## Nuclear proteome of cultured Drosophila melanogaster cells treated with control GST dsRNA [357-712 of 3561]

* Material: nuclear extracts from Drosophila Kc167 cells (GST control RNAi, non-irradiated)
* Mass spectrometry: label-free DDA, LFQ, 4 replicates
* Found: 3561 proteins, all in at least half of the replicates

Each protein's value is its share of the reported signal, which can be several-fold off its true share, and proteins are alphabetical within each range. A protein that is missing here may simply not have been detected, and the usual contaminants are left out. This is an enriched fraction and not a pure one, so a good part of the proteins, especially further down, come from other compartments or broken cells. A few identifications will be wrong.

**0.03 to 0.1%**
128up (Guanylate binding protein 128up); Act42A (Actin-42A); AGO2 (Protein argonaute-2); Akap200 (A-kinase anchor protein 200); AlaRS (Alanine--tRNA ligase, cytoplasmic); Aldh (Aldehyde dehydrogenase); Aldh-III (Aldehyde dehydrogenase); alphaCOP (Coatomer subunit alpha); Ant2 (ADP/ATP translocase); AP-1-2beta (AP complex subunit beta); AP-2mu (Adaptor protein complex 2, mu subunit, isoform A); Aralar (Electrogenic aspartate/glutamate antiporter Aralar, mitochondrial).
AspRS (Aspartyl-tRNA synthetase, isoform A); Atg8a (Autophagy-related 8a, isoform A); Atpalpha (Sodium/potassium-transporting ATPase subunit alpha); Bap55 (Brahma associated protein 55kD); Bap60 (Brahma-associated protein of 60 kDa); BcDNA:RE25483 (RE25483p); BcDNA:RE33866 (ATP synthase F1 subunit epsilon); betaTub97EF (Tubulin beta chain); brm (ATP-dependent helicase brm); bsf (Bicoid stability factor); Caf1-105 (Chromatin assembly factor 1, p105 subunit); Caf1-180 (Chromatin assembly factor 1, p180 subunit).
Cap-G (Chromosome associated protein G, isoform F); cathD (CathD, isoform A); CC4 (LD36501p); Cdc42 (Cdc42 homolog); cg (Combgap, isoform J); cg12288 (RRM domain-containing protein); CG14729 (RNA helicase aquarius); CG5641 (Interleukin enhancer-binding factor 2 homolog); CG7065 (Uncharacterized protein CG7065); CG7483 (Eukaryotic initiation factor 4A-III); CG7639 (SAM50-like protein CG7639); CG9231 (UPF0389 protein CG9231).
chic (Profilin); CHOp24 (CHOp24, isoform A); CkIIalpha (Casein kinase II subunit alpha); CNBP (CCHC-type zinc finger nucleic acid binding protein); coil (Coilin); cpa (F-actin-capping protein subunit alpha); crol (CROL ALPHA); CtBP (C-terminal binding protein, isoform F); Dad1 (Dolichyl-diphosphooligosaccharide--protein glycosyltransferase subunit DAD1); Dbp73D (Probable ATP-dependent RNA helicase Dbp73D); Dcr-2 (Endoribonuclease Dcr-2); Dhc64C (Dynein heavy chain, cytoplasmic).
Dic1 (BcDNA.GH02431); Dmel\CG11137 (ER membrane protein complex subunit 4); Dmel\CG11920 (FI08810p); Dmel\CG12909 (CG12909 protein); Dmel\CG3071 (U3 small nucleolar RNA-associated protein 15 homolog); Dmel\CG33217 (RE15216p); Dmel\CG3548 (Regulatory protein zeste); Dmel\CG5254 (EG:BACR19J1.2 protein); Dmel\CG5903 (MICOS complex subunit); Dmel\CG6937 (RRM domain-containing protein); Dmel\CG7272 (Sugar transporter SWEET); Dmel\CG7275 (DDB1- and CUL4-associated factor 13).
Dmel\CG8545 (LD11307p); Dmel\CG9577 (Delta(3,5)-Delta(2,4)-dienoyl-CoA isomerase, mitochondrial); dom (Helicase domino); Droj2 (DnaJ-like-2, isoform A); E2f1 (Transcription factor E2f1); eEF1beta (Probable elongation factor 1-beta); eIF4G1 (Eukaryotic translation initiation factor 4G1, isoform A); eIF6 (Eukaryotic translation initiation factor 6); EMC2B (ER membrane protein complex subunit 2); EMSY (BRCA2-interacting transcriptional repressor EMSY); ERp60 (Protein disulfide-isomerase); FBgn (B-block_TFIIIC domain-containing protein).
Flo2 (Flotillin-2); Fmr1 (Fmr1, isoform G); Frl (Formin-like protein); fs(1)h (Homeotic protein female sterile); Gale (UDP-glucose 4-epimerase); Gbeta13F (Guanine nucleotide-binding protein subunit beta-1); Gle1 (mRNA export factor Gle1); Gnf1 (Replication factor C subunit 1); Gp93 (Glycoprotein 93); HIPP1 (HP1 and insulator partner protein 1, isoform D); Hmr (Hmr); HnRNP-K (Heterogeneous nuclear ribonucleoprotein K, isoform A).
Ibf1 (Insulator binding factor 1, isoform B); indra (Zinc finger protein indra); jar (Myosin heavy chain 95F); Jra (Transcription factor Jra); l(1)G0020 (RNA cytidine acetyltransferase); lark (RNA-binding protein lark); larp (La-related protein 1); Larp4B (La-related protein Larp4B); lig (Lingerer, isoform L); lola (Longitudinals lacking protein, isoforms A/B/D/L); Map60 (LD02709p); mEFTu1 (Elongation factor Tu).
MFS3 (Major facilitator superfamily transporter 3); mge (Mitochondrial import receptor subunit TOM22 homolog); Mi-2 (Chromodomain-helicase-DNA-binding protein Mi-2 homolog); Mtpalpha (Mitochondrial trifunctional protein alpha subunit, isoform B); mtSSB (Single-stranded DNA-binding protein, mitochondrial); Mvl (Protein Malvolio); Mybbp1A (Myb-binding protein 1A); Myo31DF (Unconventional myosin ID); Nap1 (LD21576p); ND-18 (NADH dehydrogenase [ubiquinone] iron-sulfur protein 4, mitochondrial); ND-30 (NADH dehydrogenase [ubiquinone] iron-sulfur protein 3, mitochondrial); ND-39 (NADH dehydrogenase (Ubiquinone) 39 kDa subunit, isoform A).
ND-42 (NADH dehydrogenase [ubiquinone] 1 alpha subcomplex subunit 10, mitochondrial); ND-75 (NADH-ubiquinone oxidoreductase 75 kDa subunit, mitochondrial); ND-B15 (NADH dehydrogenase (Ubiquinone) B15 subunit); ND-B22 (NADH dehydrogenase [ubiquinone] 1 beta subcomplex subunit 9); ND-MLRQ (GEO09626p1); ND-MNLL (NADH dehydrogenase [ubiquinone] 1 beta subcomplex subunit 1); Ndc1 (Nucleoporin Ndc1); NHP2 (H/ACA ribonucleoprotein complex subunit 2); nito (RNA-binding protein spenito); Noc1 (Nucleolar complex protein 1); Non1 (Nucleolar GTP-binding protein 1); nrv1 (Sodium/potassium-transporting ATPase subunit beta-1).
nsl1 (Non-specific lethal 1, isoform F); Nup133 (Nuclear pore complex protein Nup133); Nup154 (Nuclear pore complex protein Nup154); Nup93-1 (Nuclear pore complex protein Nup93-1); Orc1 (Origin recognition complex subunit 1); osa (Trithorax group protein osa); Ostgamma (GH11935p); oya (Guanylate kinase); pds5 (Precocious dissociation of sisters 5, isoform A); Pen (Importin subunit alpha); Pex14 (Peroxin 14); Pex3 (Peroxisomal biogenesis factor 3).
PF1 (PHD finger protein 12); pit (Probable ATP-dependent RNA helicase pitchoune); PMCA (Calcium-transporting ATPase); polo (Serine/threonine-protein kinase polo); Polr1G (GM15303p); Pp1alpha-96A (Serine/threonine-protein phosphatase alpha-1 isoform); Pxt (Chorion peroxidase); Q9VKZ7_DROME (Nicalin); QIL1 (MICOS complex subunit MIC13 homolog QIL1); qkr58E-1 (GH05812p); Rab1 (FI01544p); Rab7 (Ras-related protein Rab7).
Rae1 (Protein Rae1); Rap1 (Ras-related protein Rap1); Rbcn-3A (Rabconnectin-3A); Rbp1 (RNA-binding protein 1); Rfc37 (Replication factor C subunit 2); RFeSP (Cytochrome b-c1 complex subunit Rieske, mitochondrial); RH61753p (MICOS complex subunit MIC10); rin (AT27578p); Rpb8 (DNA-directed RNA polymerases I, II, and III subunit RPABC3); RpL37-1 (Large ribosomal subunit protein eL37A); RpL37A (Large ribosomal subunit protein eL43); RpLP0-like (Ribosome assembly factor mrt4).
Rpn2 (26S proteasome non-ATPase regulatory subunit 1); RpS15Aa (Small ribosomal subunit protein uS8A); RpS21 (Small ribosomal subunit protein eS21); RpS26 (Small ribosomal subunit protein eS26); RpS30 (40S ribosomal protein S30); scra (Anillin); Scsalpha1 (Succinate--CoA ligase [ADP/GDP-forming] subunit alpha, mitochondrial); scu (3-hydroxyacyl-CoA dehydrogenase type-2); SdhA (Succinate dehydrogenase [ubiquinone] flavoprotein subunit, mitochondrial); SdhC (RH44771p); Sec22 (EG:34F3.8 protein); Sec24AB (Secretory 24AB, isoform C).
Septin2 (Septin-2); SF2 (LD40489p); Sf3b1 (Splicing factor 3b subunit 1, isoform A); Sin3A (Sin3A, isoform H); SMC1 (Structural maintenance of chromosomes protein); SMC2 (Structural maintenance of chromosomes protein); SMC3 (Structural maintenance of chromosomes protein); Snr1 (GH08712p); Spase22-23 (Signal peptidase complex subunit 3); Spp (SD07518p); Stim (Stromal interaction molecule homolog); Stt3B (Catalytic subunit 3B of the oligosaccharyltransferase complex).
Su(var)3-7 (Protein suppressor of variegation 3-7); sun (Protein stunted); sxc (O-glycosyltransferase); Syb (GEO12465p1); Tango5 (FI17817p1); TER94 (Transitional endoplasmic reticulum ATPase TER94); TFAM (LD40493p); Tim23 (SD19278p); Tom6 (GEO13367p1); U3-55K (LD17611p); Uba1 (E1 ubiquitin-activating enzyme); Uch (Ubiquitin carboxyl-terminal hydrolase).
Ufl1 (E3 UFM1-protein ligase 1 homolog); Ulp1 (GH15225p); UQCR-Q (Cytochrome b-c1 complex subunit 8); Vha100-1 (V-type proton ATPase subunit a); Vha100-2 (V-type proton ATPase subunit a); Vha13 (V-type proton ATPase subunit G); vir (Protein virilizer); woc (Without children, isoform D); YME1L (ATP-dependent zinc metalloprotease YME1L); yps (LD37574p); zda (Peptidylprolyl isomerase).

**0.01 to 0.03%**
Acsl (Acyl-CoA synthetase long-chain, isoform C); Ada3 (Diskette); AGO1 (Argonaute protein); AIF (Putative apoptosis-inducing factor 1, mitochondrial); Alg9 (Alpha-1,2-mannosyltransferase Alg9); anon-37B-2 (Calcium load-activated calcium channel); asl (Asterless); ATPCL (ATP-citrate synthase); aurB (Aurora kinase B); B52 (Serine-arginine protein 55); bai (Transmembrane emp24 domain-containing protein bai); Bap111 (Brahma associated protein 111kD); BEAF-32 (Boundary element associated factor); betaCOP (Coatomer subunit beta); Bmcp (Mitochondrial uncoupling protein Bmcp); borr (Borealin); Br140 (Bromodomain-containing protein homolog); Brd7-9 (Bromodomain containing 7/9); Cat (Catalase); CCT1 (T-complex protein 1 subunit alpha); CCT2 (Chaperonin containing TCP1 subunit 2); CG11837 (Probable dimethyladenosine transferase); CG13601 (Putative OPA3-like protein CG13603); CG1542 (Probable rRNA-processing protein EBP2 homolog).
CG2691 (RRP12-like protein); CG3950 (Uncharacterized protein, isoform T); CG4364 (Pescadillo homolog); CG4951 (Uncharacterized protein CG4951); CG6659 (C-mannosyltransferase dpy-19 homolog); CG8306 (Putative fatty acyl-CoA reductase CG8306); CG9776 (Zinc finger matrin-type protein CG9776); clu (Protein clueless); Cpr (NADPH--cytochrome P450 reductase); Dak1 (UMP-CMP kinase); Det (Deterin); Dhx15 (ATP-dependent RNA helicase DHX15 homolog); Dmel\CG10333 (Probable ATP-dependent RNA helicase DDX23); Dmel\CG12608 (LD30439p); Dmel\CG1371 (Nodal modulator 3); Dmel\CG17508 (RE41154p1); Dmel\CG18178 (GH03795p); Dmel\CG2260 (LD41718p); Dmel\CG4239 (GH25683p); Dmel\CG4849 (116 kDa U5 small nuclear ribonucleoprotein component); Dmel\CG5599 (Dihydrolipoamide acetyltransferase component of pyruvate dehydrogenase complex); Dmel\CG6962 (LD28817p); Dmel\CG9018 (Uncharacterized protein, isoform A); Dmel\CG9281 (ATP-binding cassette sub-family F member 2).
Dmel\CG9775 (RE74585p); dSpb1 (Putative rRNA methyltransferase); east (EG:133E12.4 protein); Eato (Engulfment ABC transporter in the ovary, isoform B); eEF1delta (Probable elongation factor 1-delta); eEF5 (Eukaryotic translation initiation factor 5A); Egm (Complex I assembly factor Egm, mitochondrial); eIF4A (Eukaryotic initiation factor 4A); eIF4H1 (Eukaryotic translation initiation factor 4H1, isoform D); eIF5 (Eukaryotic translation initiation factor 5); enok (Histone acetyltransferase); ergic53 (Ergic53, isoform A); FASN1 (Fatty acid synthase 1, isoform A); fax (Failed axon connections); FeCh (Ferrochelatase, mitochondrial); FoxK (Forkhead box K, isoform O); Glg1 (Golgi complex-localized glycoprotein 1, isoform B); glo (AT27789p); GluProRS (Bifunctional glutamate/proline--tRNA ligase); Hml (Hemolectin, isoform A); Hmt-1 (Heavy metal tolerance factor 1); hnRNP (Uncharacterized protein, isoform B); HP1b (FI06908p); htk (Hat-trick, isoform D).
Incenp (Inner centromere protein, isoform A); Jasper (JIL-1 anchoring and stabilizing protein, isoform A); Jupiter (Microtubule-associated protein Jupiter); Karybeta3 (FI07923p); Klp10A (Kinesin-like protein Klp10A); kuk (Kugelkern, isoform A); l(1)G0320 (Translocon-associated protein subunit alpha); Ldh (L-lactate dehydrogenase); Mad1 (FI09619p); Mat89Ba (Nucleolar protein 6); mbo (Nuclear pore complex protein Nup88); me31B (ATP-dependent RNA helicase me31b); Mec2 (Mec2); MEP-1 (MEP-1, isoform A); mfrn (Mitoferrin); Mink (LD43724p); mip120 (Protein lin-54 homolog); mip130 (LD07342p); mRpS2 (Mitochondrial ribosomal protein S2); mTerf5 (Transcription termination factor 5, mitochondrial); Mtr4 (RNA helicase); Mtx2 (LD33138p); mu2 (Mutator 2, isoform B); Mys45A (Protein SDA1 homolog).
NAT1 (NAT1, isoform D); ncm (Pre-mRNA-splicing factor CWC22 homolog); ND-23 (NADH dehydrogenase (ubiquinone) 23 kDa subunit); ND-B17 (GM23292p); ND-PDSW (CG8844 protein); Nnp-1 (Ribosomal RNA processing protein 1 homolog); noi (Splicing factor 3A subunit 3); Non3 (Ribosome production factor 2 homolog); Nsf2 (Vesicle-fusing ATPase 2); Nup188 (Nucleoporin Nup188); Nup54 (Probable nucleoporin Nup54); Nup58 (Nuclear pore complex protein Nup58); Nup75 (Nuclear pore complex protein Nup75); Nurf-38 (Inorganic pyrophosphatase); Orct2 (Organic cation transporter-like protein); PCNA (Proliferating cell nuclear antigen); Pglym78 (Phosphoglycerate mutase); phr (Photorepair, isoform B); Polr1B (DNA-directed RNA polymerase I subunit RPA2); Polr2E (DNA-directed RNA polymerases I, II, and III subunit RPABC1); polybromo (Polybromo); pont (RuvB-like helicase 1); Prx2 (Peroxiredoxin 2); Rab11 (Rab11).
Rab39 (FI07418p); Rab5 (Ras-related protein Rab5); rno (PHD finger protein rhinoceros); RnrL (Ribonucleoside-diphosphate reductase large subunit); RpL29 (Large ribosomal subunit protein eL29); RpL7-like (IP16805p); Rpn12 (26S proteasome regulatory complex subunit p30); SA1 (LD34181p); ScpX (Sterol carrier protein 2); Sf3a1 (Splicing factor 3A subunit 1); SmD1 (Probable small nuclear ribonucleoprotein Sm D1); SmD3 (Small nuclear ribonucleoprotein Sm D3); SmF (Small nuclear ribonucleoprotein F); Spase25 (Signal peptidase complex subunit 2); Sqor (Sulfide:quinone oxidoreductase, mitochondrial); srp (Box A-binding factor); ste24a (CAAX prenyl protease); Stip1 (Stress-induced-phosphoprotein 1); Stt3A (Catalytic subunit 3A of the oligosaccharyltransferase complex, isoform A); Su(var)2-10 (Suppressor of variegation 2-10, isoform M); Taf6 (Transcription initiation factor TFIID subunit 6); TH1 (Negative elongation factor D); Tkt (transketolase); TM9SF4 (Transmembrane 9 superfamily member).
Tom70 (FI03495p); Top1 (DNA topoisomerase 1); tral (GH08269p); Trf2 (TATA box binding protein-related factor 2, isoform E); tsu (RNA-binding protein 8A); Ubqn (Ubiquilin-like protein); VhaAC45 (V-type proton ATPase subunit S1); Vps29 (Vacuolar protein sorting-associated protein 29); xit (Probable dolichyl pyrophosphate Glc1Man9GlcNAc2 alpha-1,3-glucosyltransferase).